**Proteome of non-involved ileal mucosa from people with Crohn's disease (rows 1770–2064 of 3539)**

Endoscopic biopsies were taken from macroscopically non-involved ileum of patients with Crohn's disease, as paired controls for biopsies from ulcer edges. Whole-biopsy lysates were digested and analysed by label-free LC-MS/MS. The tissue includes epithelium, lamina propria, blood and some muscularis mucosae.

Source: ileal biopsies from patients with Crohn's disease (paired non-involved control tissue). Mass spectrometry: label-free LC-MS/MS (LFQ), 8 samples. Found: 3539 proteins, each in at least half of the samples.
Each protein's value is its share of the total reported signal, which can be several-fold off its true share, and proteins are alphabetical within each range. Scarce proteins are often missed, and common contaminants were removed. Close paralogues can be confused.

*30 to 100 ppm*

- A1CF
- ABCD1
- ABCE1
- ABHD6
- ABI1
- ACAD9
- ACBD5
- ACSL3
- ADK
- ADSS2
- AGL
- AGPS
- AIDA
- AIF1
- AIP
- ALDH5A1
- AMBP
- ANK3
- ANP32E
- AP1M1
- ARHGAP18
- ARHGEF1
- ARHGEF16
- ASPH
- ATP13A1
- ATP2B4
- ATP6V1C1
- ATP6V1H
- BCLAF1
- BPHL
- BRCC3
- BTF3L4
- CALML4
- CASP3
- CBX1
- CC2D1A
- CD38
- CDC42BPB
- CEACAM5
- CISD2
- CKAP5
- CLDN3
- CLIC2
- COA3
- COL15A1
- COPS2
- COPS5
- COQ5
- COQ9
- CPB1
- CPSF7
- CRK
- CUL4B
- CUTA
- CYBB
- CYP3A5
- DBT
- DDAH2
- DDI2
- DDX19A/DDX19B
- DDX21
- DDX46
- DENR
- DERA
- DGLUCY
- DPP7
- DYNC1LI1
- EIF4B
- ELANE
- ELMOD2
- ELOB
- ENPP3
- EXOC7
- F11R
- FABP4
- FHL2
- FMO5
- FNBP1
- FUBP3
- FUT3/FUT6/FUT5
- GAK
- GALNT3
- GALNT4
- GATM
- GET3
- GHITM
- GIMAP4
- GIPC2
- GNPDA1
- GOLGA3
- GOLPH3
- GSTM1
- GUCA2A
- GZMA
- HAGH
- HMGB3
- HNMT
- HNRNPLL
- HS1BP3
- HSPA2
- IDE
- IL16
- ILVBL
- ITGA1
- ITPA
- JPT1
- KPNA4
- L1CAM
- LACTB2
- LAMA3
- LAMP1
- LAMP2
- LAMTOR1
- LANCL1
- LNPEP
- LRRC47
- LRRFIP2
- LSM2
- LSM4
- MAGT1
- MAPK13
- MAPRE2
- MATN2
- MCM3
- ME1
- MIA2
- MIX23
- MNDA
- MOB1A/MOB1B
- MPI
- MRC2
- MRPS9
- MTA2
- MYO1E
- MYO1G
- NAE1
- NCBP1
- NCF1/NCF1B/NCF1C
- NDUFB1
- NDUFB5
- NFKB1
- NME3
- NPTN
- NUDT21
- NUP98
- OCIAD1
- OPLAH
- PAK1
- PBXIP1
- PEA15
- PFDN6
- PHPT1
- PI4KA
- PICALM
- PITPNB
- PITRM1
- PLEKHO2
- POLR2B
- PON2
- PPIH
- PPP2R5D
- PPP3CA
- PPP5C
- PRKCD
- PRPF40A
- PRPSAP2
- PSMB6
- PSMD14
- PSME3
- PTK2B
- PTPA
- PTPN1
- PTPN23
- PTRHD1
- PURA
- PYGL
- QNG1
- RAB35
- RABGGTA
- RAD21
- RALB
- RANGAP1
- RBKS
- RBM12
- RCN2
- RER1
- RPL28
- RPLP1
- RPS15
- RPS23
- RRAS
- S100P
- SCO1
- SCPEP1
- SDF2L1
- SEC11A
- SEC14L2
- SEC23B
- SEC24A
- SEC63
- SERPINF1
- SF1
- SF3B6
- SGTA
- SKIC3
- SLC25A22/SLC25A18
- SLC37A4
- SNW1
- SNX3
- SPON1
- SPR
- SPTB
- SRM
- SRRM1
- SRSF5
- SRSF9
- ST14
- STIM1
- STXBP3
- SULT1A2
- SUN2
- SYK
- SYNE2
- TBC1D15
- TBCB
- TBL1XR1/TBL1X
- TCERG1
- THY1
- TIMM13
- TMEM109
- TOMM40
- TOP2B
- TP53I3
- TPMT
- TRA2B
- UBA3
- UBE2M
- UGT2B7
- UPF2
- VPS29
- WASF2
- WASHC4
- XRN2
- ZC3H15
- ZCCHC8
- ZMPSTE24

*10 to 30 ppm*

- ACTL6A
- ADAR
- ADH6
- AIMP2
- ANKFY1
- ANO10
- APPL1
- BZW1
- C1R
- CYP20A1
- DCPS
- DDX39A
- DEPTOR
- DPYD
- ELAPOR1
- EMC2
- FKBP8
- GALT
- GMPS
- GNPNAT1
- GPT
- HCCS
- HEBP2
- HLA-DQB1
- IGHV3-7/IGHV3-21/IGHV3-48/…
- ISOC1
- LYPLA2
- MMP9
- MRPS31
- MYCBP
- NIPSNAP2
- NT5C
- NT5DC1
- PTER
- PTGFRN
- RALGAPB
- REG1B
- RNASET2
- SAE1
- SEC62
- SEPTIN8
- SH3GLB1
- SLC25A10
- SON
- TIMM9
- TXN2
- UBA7
- UGT1A1
- VAC14